# UPF0554 protein C2orf43 (C2orf43), Homo sapiens

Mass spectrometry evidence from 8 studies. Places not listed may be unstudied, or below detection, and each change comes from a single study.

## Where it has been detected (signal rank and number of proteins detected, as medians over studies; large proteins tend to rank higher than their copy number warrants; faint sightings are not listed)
- T-ALL cells: no. 3000 of 7500 (1 study)
- proximal tubular epithelial cells: no. 3100 of 6400 (1 study)
- kidney tubular epithelial cells: no. 4100 of 9200 (1 study)
- Hs 578T cells: no. 3800 of 5800 (1 study)
- MCF7 cells: no. 4600 of 8600 (1 study)
- iPSC-derived microglia: no. 4400 of 6500 (1 study)
- breast tumor: no. 4600 of 6700 (1 study)
- BT-20 cells: no. 5200 of 8100 (1 study)
- prefrontal cortex: no. 5800 of 8500 (1 study)